Mouse lymph node B cells after anti-CD40 stimulation compared with naive B cells [1-351 of 2110]

B cells from the lymph nodes of adult C57BL/6 mice were stimulated for 40 hours with an anti-CD40 antibody and compared with naive B cells. CD40 engagement stands in for contact with CD40 ligand on helper T cells, the main co-stimulatory signal in T cell-dependent B cell responses. It drives B cell growth, survival and proliferation.

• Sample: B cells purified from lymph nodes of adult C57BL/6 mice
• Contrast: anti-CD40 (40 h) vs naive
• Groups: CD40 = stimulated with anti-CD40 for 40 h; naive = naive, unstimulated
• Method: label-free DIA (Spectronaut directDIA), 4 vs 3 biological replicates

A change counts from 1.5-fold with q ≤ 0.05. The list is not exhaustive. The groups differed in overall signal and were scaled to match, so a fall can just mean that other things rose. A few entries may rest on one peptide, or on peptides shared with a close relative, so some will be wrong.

Of 6682 proteins compared, 1181 were higher and 929 lower in “CD40” than in “naive”.

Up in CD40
Gene name,Accession,Name,Fold,Same direction in,q
Cep162,Q6ZQ06,Centrosomal protein of 162 kDa,29x,3/3,0.04
Tacc3,Q9JJ11,Transforming acidic coiled-coil-containing protein 3,23x,4/4,0.0003
Slc16a1,P53986,Monocarboxylate transporter 1,22x,4/4,2e-05
Hells,Q60848,Lymphocyte-specific helicase,20x,4/4,0.0004
H2bc14,P10854,Histone H2B type 1-M,18x,4/4,0.01
Timeless,Q9R1X4,Protein timeless homolog,16x,4/4,0.0007
Sdc4,O35988,Syndecan-4,16x,4/4,0.0002
Marcks,P26645,Myristoylated alanine-rich C-kinase substrate,16x,4/4,2e-05
Niban3,D3YZB0,D3Niban apoptosis regulator 3,15x,4/4,0.0003
Dhcr24,Q8VCH6,Delta(24)-sterol reductase,14x,4/4,0.0002
Csnk2a2ip,Q8CH19,Casein kinase II subunit alpha'-interacting protein,13x,3/3,0.0007
Cox7b,P56393,"Cytochrome c oxidase subunit 7B, mitochondrial",13x,4/4,0.002
Ncapd2,Q8K2Z4,Condensin complex subunit 1,12x,4/4,0.0002
Mthfd2,P18155,"Bifunctional methylenetetrahydrofolate dehydrogenase/cyclohydrolase, mitochondrial",11x,4/4,6e-05
Xrcc6,P23475,X-ray repair cross-complementing protein 6,11x,4/4,1e-05
F13a1,Q8BH61,Coagulation factor XIII A chain,10x,4/4,0.0006
Mreg,Q6NVG5,Melanoregulin,10x,4/4,0.01
Mier1,Q5UAK0,Mesoderm induction early response protein 1,9.8x,4/4,6e-06
Cyp51a1,Q8K0C4,Lanosterol 14-alpha demethylase,9.6x,4/4,6e-06
Fkbpl,O35450,FK506-binding protein-like,9.5x,4/4,0.002
Ercc6l,Q8BHK9,DNA excision repair protein ERCC-6-like,9.4x,4/4,0.0004
Tubal3,Q3UX10,Tubulin alpha chain-like 3,9.3x,4/4,1e-05
Irf1,P15314,Interferon regulatory factor 1,9.2x,4/4,0.0004
Cracdl,E9Q3M9,E9Q3Capping protein inhibiting regulator of actin like,9.2x,2/2,0.0003
Mknk2,Q8CDB0,MAP kinase-interacting serine/threonine-protein kinase 2,9.1x,2/2,0.01
Mindy3,Q9CV28,Ubiquitin carboxyl-terminal hydrolase MINDY-3,9x,4/4,0.0003
Iap,P03975,IgE-binding protein,8.9x,2/2,0.05
Hmgcs1,Q8JZK9,"Hydroxymethylglutaryl-CoA synthase, cytoplasmic",8.8x,4/4,0.0001
Kdelr2,Q9CQM2,ER lumen protein-retaining receptor 2,8.6x,4/4,7e-05
Smc4,Q8CG47,Structural maintenance of chromosomes protein 4,8.5x,4/4,8e-05
Grn,P28798,Progranulin,8.3x,4/4,0.0001
Mki67,E9PVX6,Proliferation marker protein Ki-67,8.3x,4/4,0.0009
Ncapg,E9PWG6,"E9Non-SMC condensin I complex, subunit G",8.2x,4/4,0.005
Igsf8,Q8R366,Immunoglobulin superfamily member 8,8x,4/4,0.02
Smc2,Q8CG48,Structural maintenance of chromosomes protein 2,7.8x,4/4,2e-05
Slc12a2,P55012,Solute carrier family 12 member 2,7.8x,4/4,0.0008
Ccr7,P47774,C-C chemokine receptor type 7,7.8x,4/4,6e-05
Hk2,O08528,Hexokinase-2,7.6x,4/4,8e-05
Ncapd3,Q6ZQK0,Condensin-2 complex subunit D3,7.6x,4/4,0.02
Stmn1,P54227,Stathmin,7.6x,4/4,4e-06
Ttc39b,Q8BYY4,Tetratricopeptide repeat protein 39B,7.6x,4/4,3e-05
Slc7a5,Q9Z127,Large neutral amino acids transporter small subunit 1,7.5x,4/4,6e-06
Ankrd28,Q505D1,Serine/threonine-protein phosphatase 6 regulatory ankyrin repeat subunit A,7.5x,4/4,0.02
Trip13,Q3UA06,Pachytene checkpoint protein 2 homolog,7.5x,4/4,0.0008
Mgrn1,Q9D074,E3 ubiquitin-protein ligase MGRN1,7.4x,3/3,0.0008
Icam1,P13597,Intercellular adhesion molecule 1,7.3x,4/4,2e-06
Dut,Q9CQ43,Deoxyuridine 5'-triphosphate nucleotidohydrolase,7.1x,4/4,6e-06
Nedd4,P46935,E3 ubiquitin-protein ligase NEDD4,7x,4/4,5e-05
Dock5,B2RY04,Dedicator of cytokinesis protein 5,6.9x,3/3,0.0008
Notch2,O35516,Neurogenic locus notch homolog protein 2,6.9x,4/4,0.0001
Cfb,P04186,Complement factor B,6.9x,4/4,0.0001
Tmod2,Q9JKK7,Tropomodulin-2,6.9x,4/4,0.0005
Shq1,Q7TMX5,Protein SHQ1 homolog,6.8x,4/4,7e-05
Cma1,P21844,Chymase,6.6x,4/4,0.001
Ly6e,Q64253,Lymphocyte antigen 6E,6.5x,4/4,4e-05
Cdk5rap1,Q8BTW8,Mitochondrial tRNA methylthiotransferase CDK5RAP1,6.5x,3/3,0.03
Ssr2,Q9CPW5,Translocon-associated protein subunit beta,6.3x,4/4,0.0009
Tmed3,Q78IS1,Transmembrane emp24 domain-containing protein 3,6.2x,4/4,0.004
Cd36,Q08857,Platelet glycoprotein 4,6.1x,4/4,8e-05
Fam193b,Q3U2K0,Protein FAM193B,5.8x,4/4,0.04
Ube2s,Q921J4,Ubiquitin-conjugating enzyme E2 S,5.8x,4/4,0.0004
Tfap4,Q9JIZ5,Q9Activator protein 4,5.7x,4/4,0.006
Bend3,Q6PAL0,BEN domain-containing protein 3,5.7x,4/4,0.005
Kpna2,P52293,Importin subunit alpha-1,5.7x,4/4,3e-05
Plaat3,Q8R3U1,Phospholipase A and acyltransferase 3,5.6x,4/4,0.0003
H2ax,P27661,Histone H2AX,5.6x,4/4,0.0007
Lsm14b,Q8CGC4,Protein LSM14 homolog B,5.6x,4/4,3e-05
Smim8,Q9CQQ0,Small integral membrane protein 8,5.6x,4/4,0.002
Etv6,P97360,Transcription factor ETV6,5.5x,4/4,0.0007
Serpina3f,Q80X76,Serine protease inhibitor A3F,5.5x,3/3,0.02
Tspo,P50637,Translocator protein,5.5x,4/4,0.001
Golm1,Q91XA2,Golgi membrane protein 1,5.3x,4/4,0.001
Odf2l,Q9D478,Protein BCAP,5.3x,4/4,8e-05
Stard4,Q99JV5,StAR-related lipid transfer protein 4,5.3x,4/4,0.0002
Slc33a1,Q99J27,Acetyl-coenzyme A transporter 1,5.2x,4/4,0.0001
Nadk,P58058,NAD kinase,5.2x,4/4,5e-05
Edrf1,Q6GQV7,Erythroid differentiation-related factor 1,5.2x,4/4,0.0006
Tmem167a,Q9CR64,Protein kish-A,5.1x,4/4,7e-05
Pnkd,Q69ZP3,Probable thioesterase PNKD,5.1x,4/4,0.006
Traf1,P39428,TNF receptor-associated factor 1,5x,4/4,2e-05
Slc6a6,O35316,Sodium- and chloride-dependent taurine transporter,5x,4/4,0.01
Cebpz,P53569,CCAAT/enhancer-binding protein zeta,5x,4/4,1e-05
Chchd4,Q8VEA4,Mitochondrial intermembrane space import and assembly protein 40,5x,4/4,2e-05
Otud5,Q3U2S4,OTU domain-containing protein 5,4.9x,4/4,0.0007
Cdk4,P30285,Cyclin-dependent kinase 4,4.9x,4/4,4e-05
Tpmt,O55060,Thiopurine S-methyltransferase,4.9x,4/4,0.008
Hirip3,Q8BLH7,HIRA-interacting protein 3,4.9x,4/4,2e-05
Lss,Q8BLN5,Lanosterol synthase,4.8x,4/4,3e-05
Tfrc,Q62351,Transferrin receptor protein 1,4.8x,4/4,2e-05
Marcksl1,P28667,MARCKS-related protein,4.7x,4/4,4e-06
Timm17a,Q9Z0V8,Mitochondrial import inner membrane translocase subunit Tim17-A,4.7x,4/4,0.001
Mien1,Q9CQ86,Migration and invasion enhancer 1,4.7x,4/4,0.0003
Slc2a6,Q3UDF0,"Solute carrier family 2, facilitated glucose transporter member 6",4.7x,4/4,0.0004
Ighg1,P01868,Ig gamma-1 chain C region secreted form,4.6x,3/3,0.0002
Ttn,A2ASS6,Titin,4.6x,4/4,0.02
Pmvk,Q9D1G2,Phosphomevalonate kinase,4.6x,4/4,0.0003
Dnmt3a,O88508,DNA (cytosine-5)-methyltransferase 3A,4.5x,4/4,7e-05

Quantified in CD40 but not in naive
Gene,Protein id,Name,Replicates detected
Cdk1,P11440,Cyclin-dependent kinase 1,4/4
Poglut2,Q9JHP7,Protein O-glucosyltransferase 2,4/4
Bub1,O08901,Mitotic checkpoint serine/threonine-protein kinase BUB1,4/4
Rrm2,P11157,Ribonucleoside-diphosphate reductase subunit M2,4/4
Niban1,Q3UW53,Protein Niban 1,4/4
Rilpl2,Q99LE1,RILP-like protein 2,4/4
Mpeg1,A1L314,Macrophage-expressed gene 1 protein,4/4
Kif11,Q6P9P6,Kinesin-like protein KIF11,4/4
Pclaf,Q9CQX4,PCNA-associated factor,4/4
Ncaph,Q8C156,Condensin complex subunit 2,4/4
Chaf1b,Q9D0N7,Chromatin assembly factor 1 subunit B,4/4
Kif15,Q6P9L6,Kinesin-like protein KIF15,4/4
Kif4,P33174,Chromosome-associated kinesin KIF4,4/4
Racgap1,Q9WVM1,Rac GTPase-activating protein 1,4/4
Abcb1b,P06795,ATP-dependent translocase ABCB1,4/4
Tyms,P07607,Thymidylate synthase,4/4
Bcl2l1,Q64373,Bcl-2-like protein 1,4/4
Incenp,Q9WU62,Inner centromere protein,4/4
Sqle,P52019,Squalene monooxygenase,4/4
Alpl,P09242,"Alkaline phosphatase, tissue-nonspecific isozyme",4/4
Ccdc180,F6QNN0,F6Coiled-coil domain containing 180,4/4
Ppef2,O35385,Serine/threonine-protein phosphatase with EF-hands 2,4/4
Polr2f,P61219,"DNA-directed RNA polymerases I, II, and III subunit RPABC2",4/4
Bcat1,P24288,"Branched-chain-amino-acid aminotransferase, cytosolic",4/4
Chaf1a,Q9QWF0,Chromatin assembly factor 1 subunit A,4/4
Kntc1,Q8C3Y4,Kinetochore-associated protein 1,4/4
Cep55,Q8BT07,Centrosomal protein of 55 kDa,4/4
Nusap1,Q9ERH4,Nucleolar and spindle-associated protein 1,4/4
Tk1,P04184,"Thymidine kinase, cytosolic",4/4
Tmem62,Q8BXJ9,Transmembrane protein 62,4/4
Cdh17,Q9R100,Cadherin-17,4/4
Aurkb,O70126,Aurora kinase B,4/4
Mms22l,B1AUR6,Protein MMS22-like,4/4
Kif20a,P97329,Kinesin-like protein KIF20A,4/4
Plxnc1,Q9QZC2,Plexin-C1,4/4
Hmgcr,Q01237,3-hydroxy-3-methylglutaryl-coenzyme A reductase,4/4
Kif22,Q3V300,Kinesin-like protein KIF22,4/4
Tpx2,A2APB8,Targeting protein for Xklp2,4/4
Kif2c,Q922S8,Kinesin-like protein KIF2C,4/4
Fam111a,Q9D2L9,Serine protease FAM111A,4/4
Shcbp1,Q9Z179,SHC SH2 domain-binding protein 1,4/4
Fdft1,P53798,Squalene synthase,4/4
Znhit6,Q3UFB2,Box C/D snoRNA protein 1,4/4
Chek1,O35280,Serine/threonine-protein kinase Chk1,4/4
Ube2c,Q9D1C1,Ubiquitin-conjugating enzyme E2 C,4/4
Casp4,P70343,Caspase-4,4/4
Gng2,P63213,Guanine nucleotide-binding protein G(I)/G(S)/G(O) subunit gamma-2,4/4
Bub1b,Q9Z1S0,Mitotic checkpoint serine/threonine-protein kinase BUB1 beta,4/4
Alkbh6,Q8K2U2,Probable RNA/DNA demethylase ALKBH6,4/4
Rad51ap1,Q8C551,RAD51-associated protein 1,4/4
Usp1,Q8BJQ2,Ubiquitin carboxyl-terminal hydrolase 1,4/4
Ankrd52,Q8BTI7,Serine/threonine-protein phosphatase 6 regulatory ankyrin repeat subunit C,4/4
Slc29a1,Q9JIM1,Equilibrative nucleoside transporter 1,4/4
Orc6,Q9WUJ8,Origin recognition complex subunit 6,4/4
Gen1,Q8BMI4,Flap endonuclease GEN homolog 1,4/4
Dlgap5,Q8K4R9,Disks large-associated protein 5,4/4
Cd69,P37217,Early activation antigen CD69,4/4
Cdca8,Q8BHX3,Borealin,4/4
Lpar1,P61793,Lysophosphatidic acid receptor 1,4/4
Tcf4,Q60722,Transcription factor 4,4/4
Mllt10,O54826,Protein AF-10,4/4
Irs2,P81122,Insulin receptor substrate 2,4/4
Ahr,P30561,Aryl hydrocarbon receptor,4/4
Pask,Q8CEE6,PAS domain-containing serine/threonine-protein kinase,4/4
Mast2,Q60592,Microtubule-associated serine/threonine-protein kinase 2,4/4
Kif23,E9Q5G3,Kinesin-like protein KIF23,4/4
Ccna2,P51943,Cyclin-A2,4/4
Galnt4,O08832,Polypeptide N-acetylgalactosaminyltransferase 4,4/4
Litaf,Q9JLJ0,Lipopolysaccharide-induced tumor necrosis factor-alpha factor homolog,4/4
Obi1,Q8K2Y0,ORC ubiquitin ligase 1,4/4
Cdca2,Q14B71,Cell division cycle-associated protein 2,4/4
Cdc45,Q9Z1X9,Cell division control protein 45 homolog,4/4
Gins4,Q99LZ3,DNA replication complex GINS protein SLD5,4/4
Tipin,Q91WA1,TIMELESS-interacting protein,4/4
Gins3,Q9CY94,DNA replication complex GINS protein PSF3,4/4
Rad51,Q08297,DNA repair protein RAD51 homolog 1,4/4
Pycr1,Q922W5,"Pyrroline-5-carboxylate reductase 1, mitochondrial",4/4
Dnph1,Q80VJ3,5-hydroxymethyl-dUMP N-hydrolase,4/4
Ncaph2,Q8BSP2,Condensin-2 complex subunit H2,4/4
Smyd4,Q8BTK5,Protein-lysine N-methyltransferase SMYD4,4/4
Pyroxd1,Q3TMV7,Pyridine nucleotide-disulfide oxidoreductase domain-containing protein 1,4/4
Ung,P97931,Uracil-DNA glycosylase,4/4
Nabp1,Q8BGW5,SOSS complex subunit B2,4/4
Gcsh,Q91WK5,"Glycine cleavage system H protein, mitochondrial",4/4
Ifitm2,Q99J93,Interferon-induced transmembrane protein 2,4/4
Siae,P70665,Sialate O-acetylesterase,4/4
Rpp21,Q8R040,Ribonuclease P protein subunit p21,4/4
Pbk,Q9JJ78,Lymphokine-activated killer T-cell-originated protein kinase,4/4
Prc1,Q99K43,Protein regulator of cytokinesis 1,4/4
Krt18,P05784,"Keratin, type I cytoskeletal 18",4/4
Mib1,Q80SY4,E3 ubiquitin-protein ligase MIB1,4/4
Sirpa,P97797,Tyrosine-protein phosphatase non-receptor type substrate 1,4/4
Plxnd1,Q3UH93,Plexin-D1,4/4
Dtl,Q3TLR7,Denticleless protein homolog,4/4
Igfbp4,P47879,Insulin-like growth factor-binding protein 4,4/4
Mgme1,Q9CXC3,Mitochondrial genome maintenance exonuclease 1,4/4
Slc7a6,Q8BGK6,Y+L amino acid transporter 2,4/4

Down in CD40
Symbol,Accession,Protein name,Fold,Same direction in,q
H2ac20,Q64523,Histone H2A type 2-C,36x,4/4,0.001
Ifit1,Q64282,Antiviral innate immune response effector IFIT1,23x,3/3,0.0004
Pdp1,Q3UV70,"[Pyruvate dehydrogenase [acetyl-transferring]]-phosphatase 1, mitochondrial",21x,4/4,2e-06
Ifit2,Q64112,Interferon-induced protein with tetratricopeptide repeats 2,20x,2/2,0.0006
Ube2d3,P61079,Ubiquitin-conjugating enzyme E2 D3,17x,3/3,0.001
Msl3,Q9WVG9,MSL complex subunit 3,15x,4/4,0.0001
B3gnt8,Q8R3I9,"UDP-GlcNAc:betaGal beta-1,3-N-acetylglucosaminyltransferase 8",15x,4/4,0.004
Mtrf1,Q8K126,"Peptide chain release factor 1, mitochondrial",13x,2/2,0.01
Ssna1,Q9JJ94,Microtubule nucleation factor SSNA1,12x,2/2,0.0003
Fam151b,D3YUE4,Protein FAM151B,11x,2/2,0.0005
Inppl1,Q6P549,"Phosphatidylinositol 3,4,5-trisphosphate 5-phosphatase 2",10x,3/3,0.04
Abl1,P00520,Tyrosine-protein kinase ABL1,10x,4/4,0.008
Mfge8,P21956,Lactadherin,10x,4/4,0.002
Ifit3,Q64345,Interferon-induced protein with tetratricopeptide repeats 3,10x,4/4,0.02
Znf146,Q8BQN6,Zinc finger protein OZF,9.8x,2/2,0.003
Cst3,P21460,Cystatin-C,9.6x,3/3,0.0006
Timm10,P62073,Mitochondrial import inner membrane translocase subunit Tim10,9.4x,4/4,0.01
Tmem258,P61166,Dolichyl-diphosphooligosaccharide--protein glycosyltransferase subunit TMEM258,9.3x,3/3,0.0006
Otud1,Q9CUB6,OTU domain-containing protein 1,9x,2/2,0.005
Zmat1,Q3V0C1,Zinc finger matrin-type protein 1,8.8x,2/2,0.004
Prr5,Q812A5,Proline-rich protein 5,8.3x,3/3,0.001
Slfn5,Q8CBA2,Schlafen family member 5,8.1x,4/4,2e-05
Pik3cg,Q9JHG7,"Phosphatidylinositol 4,5-bisphosphate 3-kinase catalytic subunit gamma isoform",7.8x,4/4,0.0009
Oas3,Q8VI93,2'-5'-oligoadenylate synthase 3,7.7x,4/4,5e-05
Dag1,Q62165,Dystroglycan 1,7.4x,2/2,0.001
Arsb,P50429,Arylsulfatase B,7.4x,4/4,6e-05
Dcun1d2,Q8BZJ7,DCN1-like protein 2,7x,3/3,0.01
Herc1,E9PZP8,E9HECT and RLD domain containing E3 ubiquitin protein ligase family member 1,7x,4/4,0.004
Zbtb7b,Q64321,Zinc finger and BTB domain-containing protein 7B,7x,4/4,0.0009
Spryd3,E9Q9B3,E9Q9SPRY domain containing 3,6.8x,3/3,0.002
Kmt2e,Q3UG20,Inactive histone-lysine N-methyltransferase 2E,6.7x,4/4,0.0002
Pkp1,P97350,Plakophilin-1,6.7x,4/4,0.01
Pfdn1,Q9CWM4,Prefoldin subunit 1,6.2x,3/3,2e-05
Efr3a,Q8BG67,Protein EFR3 homolog A,6.1x,4/4,6e-06
Mycbp,Q9EQS3,c-Myc-binding protein,6.1x,4/4,4e-05
Uvssa,Q9D479,UV-stimulated scaffold protein A,6x,4/4,0.005
Gpat3,Q8C0N2,Glycerol-3-phosphate acyltransferase 3,6x,4/4,0.003
H3c2,P84228,Histone H3.2,6x,4/4,0.004
Actbl2,Q8BFZ3,Beta-actin-like protein 2,5.9x,4/4,4e-06
Dolpp1,Q9JMF7,Dolichyldiphosphatase 1,5.9x,4/4,0.0002
Kctd14,A0A0U1RPG8,A0A0U1Potassium channel tetramerisation domain containing 14,5.9x,4/4,0.001
Agpat2,Q8K3K7,1-acyl-sn-glycerol-3-phosphate acyltransferase beta,5.7x,4/4,4e-05
Nsmce1,Q9D720,Non-structural maintenance of chromosomes element 1 homolog,5.6x,4/4,0.03
Mus81,Q91ZJ0,Structure-specific endonuclease subunit MUS81,5.6x,4/4,0.008
Ighv2-5,A0A075B5Q3,A0A075B5Immunoglobulin heavy variable 2-5,5.6x,4/4,0.0008
Tgm2,P21981,Protein-glutamine gamma-glutamyltransferase 2,5.6x,2/2,0.03
Brwd1,Q921C3,Bromodomain and WD repeat-containing protein 1,5.5x,4/4,0.0001
Ghdc,Q99J23,GH3 domain-containing protein,5.5x,4/4,9e-05
Pxdc1,Q8JZU6,PX domain-containing protein 1,5.5x,4/4,0.01
Tfdp2,Q64163,Transcription factor Dp-2,5.4x,4/4,0.001
Scml4,Q80VG1,Sex comb on midleg-like protein 4,5.3x,3/3,0.0002
Abcg3,Q99P81,ATP-binding cassette sub-family G member 3,5.2x,3/3,0.001
Kansl2,Q8BQR4,KAT8 regulatory NSL complex subunit 2,5.2x,4/4,0.0001
Nin,Q61043,Ninein,5.2x,4/4,0.0008
Eri1,Q7TMF2,3'-5' exoribonuclease 1,5.2x,4/4,4e-06
Hdac4,Q6NZM9,Histone deacetylase 4,5.2x,3/3,0.004
Fry,E9Q8I9,Protein furry homolog,5.1x,4/4,0.002
Nbeal2,Q6ZQA0,Neurobeachin-like protein 2,5.1x,4/4,0.04
Poll,Q9QXE2,DNA polymerase lambda,5x,4/4,0.0001
Atg16l2,Q6KAU8,Protein Atg16l2,5x,4/4,6e-05
Znf276,Q8CE64,Zinc finger protein 276,4.9x,4/4,0.006
Cep78,Q6IRU7,Centrosomal protein of 78 kDa,4.9x,3/3,0.0007
Eml3,Q8VC03,Echinoderm microtubule-associated protein-like 3,4.9x,4/4,4e-05
Mterf2,Q8BKY8,"Transcription termination factor 2, mitochondrial",4.9x,2/2,0.002
Cyb5d2,Q5SSH8,Neuferricin,4.8x,3/3,0.03
Med30,Q9CQI9,Mediator of RNA polymerase II transcription subunit 30,4.8x,2/2,0.002
Myh14,Q6URW6,Myosin-14,4.8x,4/4,0.03
Ppm1m,Q8BU27,Protein phosphatase 1M,4.7x,4/4,5e-05
Tespa1,Q3U132,Protein TESPA1,4.7x,4/4,0.0007
Xaf1,Q5NBU8,XIAP-associated factor 1,4.5x,3/3,0.001
Atp5if1,O35143,"ATPase inhibitor, mitochondrial",4.5x,4/4,7e-05
Bloc1s2,Q9CWG9,Biogenesis of lysosome-related organelles complex 1 subunit 2,4.5x,2/2,0.01
Slc25a45,Q8CFJ7,Solute carrier family 25 member 45,4.4x,4/4,0.0007
Szt2,A2A9C3,KICSTOR complex protein SZT2,4.4x,3/3,0.004
Kyat1,Q8BTY1,Kynurenine--oxoglutarate transaminase 1,4.4x,4/4,0.002
Ccdc77,Q9CZH8,Coiled-coil domain-containing protein 77,4.3x,2/2,0.04
Serpinf1,P97298,Pigment epithelium-derived factor,4.2x,4/4,0.0002
Ldb1,P70662,LIM domain-binding protein 1,4x,3/3,0.004
Mapk11,Q9WUI1,Mitogen-activated protein kinase 11,4x,4/4,0.0008
Csad,Q9DBE0,Cysteine sulfinic acid decarboxylase,4x,4/4,0.0001
Myh4,Q5SX39,Myosin-4,4x,4/4,0.006
Nars2,Q8BGV0,Asparaginyl-tRNA synthetase,4x,4/4,0.009
Prr12,E9PYL2,Proline-rich protein 12,3.9x,4/4,0.0001
Pfdn6,Q03958,Prefoldin subunit 6,3.9x,4/4,0.002
Tle5,P63002,TLE family member 5,3.9x,4/4,0.008
P33monox,Q9DBN4,Putative monooxygenase p33MONOX,3.9x,2/2,0.04
Actr6,Q9D864,Actin-related protein 6,3.8x,4/4,0.004
Tmem71,Q149F5,Transmembrane protein 71,3.8x,4/4,0.003
Znf451,Q8C0P7,E3 SUMO-protein ligase ZNF451,3.8x,3/3,0.03
Ces1d,Q8VCT4,Carboxylesterase 1D,3.8x,4/4,0.006
Sharpin,Q91WA6,Sharpin,3.8x,4/4,0.03
Dbi,P31786,Acyl-CoA-binding protein,3.8x,4/4,4e-05
Ino80,Q6ZPV2,Chromatin-remodeling ATPase INO80,3.7x,4/4,3e-05
Snx29,Q9D3S3,Sorting nexin-29,3.7x,4/4,0.0002
Fis1,Q9CQ92,Mitochondrial fission 1 protein,3.7x,4/4,0.0002
Fbxo22,Q78JE5,F-box only protein 22,3.7x,4/4,2e-05
Hbp1,Q8R316,HMG box-containing protein 1,3.7x,4/4,0.001

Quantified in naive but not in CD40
Symbol,Accession,Protein name,Replicates detected
Hps1,O08983,BLOC-3 complex member HPS1,3/3
Mob1a,Q921Y0,MOB kinase activator 1A,3/3
Bloc1s1,O55102,Biogenesis of lysosome-related organelles complex 1 subunit 1,3/3
Abcg1,Q64343,ATP-binding cassette sub-family G member 1,3/3
Dmac1,Q9CQ00,Distal membrane-arm assembly complex protein 1,3/3
Med22,Q62276,Mediator of RNA polymerase II transcription subunit 22,3/3
Nmnat3,Q99JR6,Nicotinamide/nicotinic acid mononucleotide adenylyltransferase 3,3/3
H2-Q10,P01898,"H-2 class I histocompatibility antigen, Q10 alpha chain",3/3
Polg2,Q9QZM2,DNA polymerase subunit gamma-2,3/3
Rflnb,Q5SVD0,Refilin-B,3/3
Nemp2,Q8CB65,Nuclear envelope integral membrane protein 2,3/3
Prag1,Q571I4,Inactive tyrosine-protein kinase PRAG1,3/3
Lgals3bp,Q07797,Galectin-3-binding protein,3/3
Lmo2,P25801,Rhombotin-2,3/3
Irgc,Q8C262,Interferon-inducible GTPase 5,3/3
Mocs1,Q5RKZ7,Molybdenum cofactor biosynthesis protein 1,3/3
Rtp4,Q9ER80,Receptor-transporting protein 4,3/3
Cep76,Q0VEJ0,Centrosomal protein of 76 kDa,3/3
Idua,P48441,Alpha-L-iduronidase,3/3
S1pr1,O08530,Sphingosine 1-phosphate receptor 1,3/3
Cdpf1,Q8R3A2,Cysteine-rich DPF motif domain-containing protein 1,3/3
Tafazzin,Q91WF0,Tafazzin,3/3
Ammecr1,Q9JHT5,Nuclear protein AMMECR1,3/3
Kctd18,Q6DI85,Q6Kctd18 protein,3/3
Snrnp35,Q9D384,U11/U12 small nuclear ribonucleoprotein 35 kDa protein,3/3
Pfn2,Q9JJV2,Profilin-2,3/3
Crebrf,Q8CDG5,CREB3 regulatory factor,3/3
Kctd8,Q50H33,BTB/POZ domain-containing protein KCTD8,3/3
Znf335,A2A5K6,Zinc finger protein 335,3/3
Phlpp2,Q8BXA7,PH domain leucine-rich repeat-containing protein phosphatase 2,3/3
Fmc1,Q9CR13,Protein FMC1 homolog,3/3
P18524,P18524,Ig heavy chain V region RF,3/3
Pign,Q9R1S3,GPI ethanolamine phosphate transferase 1,3/3
Phyh,O35386,"Phytanoyl-CoA dioxygenase, peroxisomal",3/3
Ndst1,Q3UHN9,Bifunctional heparan sulfate N-deacetylase/N-sulfotransferase 1,3/3
Mapk8ip3,Q9ESN9,C-Jun-amino-terminal kinase-interacting protein 3,3/3
Cd55b,Q61476,Complement decay-accelerating factor transmembrane isoform,3/3
Adck5,Q80V03,Uncharacterized aarF domain-containing protein kinase 5,3/3
Slfn1,Q9Z0I7,Schlafen family member 1,3/3
Mppe1,Q80XL7,Metallophosphoesterase 1,3/3
Kbtbd7,G5E8C2,G5E8Kelch repeat and BTB (POZ) domain containing 7,3/3
Phf20,Q8BLG0,PHD finger protein 20,3/3
Sos2,Q02384,Son of sevenless homolog 2,3/3
Sfxn5,Q925N0,Sideroflexin-5,3/3
Thap4,Q6P3Z3,Peroxynitrite isomerase THAP4,3/3
Tchp,Q3TVW5,Trichoplein keratin filament-binding protein,3/3
Znf653,Q6YND2,Zinc finger protein 653,3/3
Eml6,Q5SQM0,Echinoderm microtubule-associated protein-like 6,3/3
Glipr1,Q9CWG1,Glioma pathogenesis-related protein 1,3/3
Slc25a42,Q8R0Y8,Mitochondrial coenzyme A transporter SLC25A42,3/3
Mcoln1,Q99J21,Mucolipin-1,3/3
Orai3,Q6P8G8,Protein orai-3,3/3
Sik2,Q8CFH6,Serine/threonine-protein kinase SIK2,3/3
Pla2g12a,Q9EPR2,Group XIIA secretory phospholipase A2,3/3
Trio,Q0KL02,Triple functional domain protein,3/3
Klc3,Q91W40,Kinesin light chain 3,3/3
Inpp5e,Q9JII1,Phosphatidylinositol polyphosphate 5-phosphatase type IV,3/3
Lrrc75a,Q7TSF4,Leucine-rich repeat-containing protein 75A,3/3
Pkib,Q04758,cAMP-dependent protein kinase inhibitor beta,3/3
Edaradd,Q8VHX2,Ectodysplasin-A receptor-associated adapter protein,3/3

Mitotic and DNA-replication proteins such as CDK1, RRM2, KIF11 and condensin subunits were detected only after stimulation, and sterol-synthesis enzymes (Dhcr24, Cyp51a1, Hmgcs1) rose. Interferon-induced proteins IFIT1, IFIT2, IFIT3 and OAS3 were lower than in naive cells, probably reflecting loss of tonic interferon signalling in culture. B cells given IL-4 alone showed a broadly similar shift, so much of this change reflects general activation in culture and not CD40 specifically.